# Mus musculus Pkhd1l1 (Fibrocystin-L)

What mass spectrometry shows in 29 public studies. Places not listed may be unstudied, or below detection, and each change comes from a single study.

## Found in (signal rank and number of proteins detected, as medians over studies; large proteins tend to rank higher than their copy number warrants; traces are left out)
- blood serum	no. 200 of 520 (1 study)
- small intestine	no. 660 of 5200 (1 study)
- ascites	no. 370 of 1500 (2 studies, 220 to 520)
- MEF cells	no. 870 of 5100 (1 study)
- blood plasma	no. 600 of 950 (4 studies, 240 to 660)
- fetal liver HSPCs	no. 1200 of 3300 (1 study)
- reticulocytes	no. 1100 of 2000 (1 study)
- cortical GFP-negative cells	no. 1600 of 3900 (2 studies, 1400 to 1700)
- blood myeloid cells	no. 2200 of 6000 (1 study)
- subcutaneous white adipose tissue	no. 2400 of 6900 (2 studies, 1900 to 2900)
- skin fibroblasts	no. 2400 of 5400 (1 study)
- gonadal adipose tissue	no. 3400 of 6400 (1 study)
- left atrium	no. 3200 of 5500 (1 study)
- diaphragm	no. 3500 of 6100 (1 study)
- right atrium	no. 3600 of 5500 (1 study)
- sciatic nerve	no. 4100 of 6700 (2 studies, 3900 to 4300)
- spleen	no. 4300 of 7400 (4 studies, 460 to 5800)
- large intestine	no. 4300 of 7300 (1 study)
- bone marrow	no. 4600 of 7600 (2 studies, 3400 to 5700)
- lung fibroblasts	no. 4600 of 7100 (1 study)
- thoracic aorta	no. 5400 of 7900 (1 study)
- visceral adipose tissue	no. 5900 of 8700 (1 study)

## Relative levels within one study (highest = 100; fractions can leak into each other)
- small intestine 100, spleen 11, bone marrow 9, gonadal adipose tissue 9, down to lung 4

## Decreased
- adenine-induced chronic kidney disease vs control diet, both vehicle-treated [tibial bone marrow of adult male C57BL/6JCrl mice]: 1.7x (n=5)
- Ube2h conditional knockout (Vav1-Cre) vs wild type [sorted blood reticulocytes of mice]: 1.7x (n=3)
- Maea conditional knockout (Vav1-Cre) vs wild type [sorted blood reticulocytes of mice]: 1.9x (n=2)
- 4 weeks vs 1 week of age [spleen of C57BL/6J mice]: 2.8x (n=10)

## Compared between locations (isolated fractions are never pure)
- left atrium vs left ventricle [heart tissue of mice]: quantified only in left atrium (n=3)